LOC134480898 (Glyceraldehyde-3-phosphate dehydrogenase) in Rattus norvegicus [A0A0G2K7M1]

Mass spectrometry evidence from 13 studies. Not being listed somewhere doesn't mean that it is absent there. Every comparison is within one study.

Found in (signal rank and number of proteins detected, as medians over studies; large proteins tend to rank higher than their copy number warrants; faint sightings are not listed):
- PC12 cells	no. 4 of 3900 (1 study)
- skeletal muscle	no. 13 of 3400 (1 study)
- INS-1E cells	no. 35 of 10000 (1 study)
- kidney	no. 130 of 7300 (3 studies, 37 to 2100)
- lung	no. 120 of 5100 (1 study)
- trigeminal ganglion	no. 460 of 4800 (1 study)
- cultured neuronal cells	no. 1500 of 6300 (1 study)
- heart left ventricle	no. 1700 of 3900 (1 study)
- hippocampus	no. 2500 of 5000 (2 studies, 89 to 4900)
- liver	no. 2400 of 3700 (1 study)

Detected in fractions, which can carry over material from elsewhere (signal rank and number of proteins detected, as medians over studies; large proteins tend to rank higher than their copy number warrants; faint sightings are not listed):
- INS-1E cells, cytoplasm	no. 11 of 6800 (1 study)
- liver, microsomes	no. 300 of 5400 (1 study)
- INS-1E cells, membranes	no. 510 of 9300 (1 study)
- INS-1E cells, nucleus	no. 690 of 9300 (1 study)

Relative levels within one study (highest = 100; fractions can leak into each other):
- skeletal muscle 100, kidney 15, testis 5, lung 4
- fractions of INS-1E cells: cytoplasm 100, whole 14, membranes 1, nucleus 1

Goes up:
- 3 days of differentiation vs undifferentiated myoblasts — membrane-enriched fraction of rat L6 myoblast cell line differentiated into myotubes — 2.1x (n=3)
- 7-day myotubes vs undifferentiated myoblasts — membrane-enriched fraction of rat L6 myoblast cell line differentiated into myotubes — 3.6x (n=3)

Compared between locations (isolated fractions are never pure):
- cytoplasm vs total lysate — Rattus norvegicus INS-1E cells — 5x higher (n=3)
- membrane fraction vs total lysate — Rattus norvegicus INS-1E cells — 13x lower (n=3)
- nucleus vs total lysate — Rattus norvegicus INS-1E cells — 10x lower (n=3)
- lung vs kidney — Rattus norvegicus — 4.2x lower (n=4)
- leg muscle vs kidney — Rattus norvegicus — 7.4x higher (n=4)
- testis vs kidney — Rattus norvegicus — 3x lower (n=4)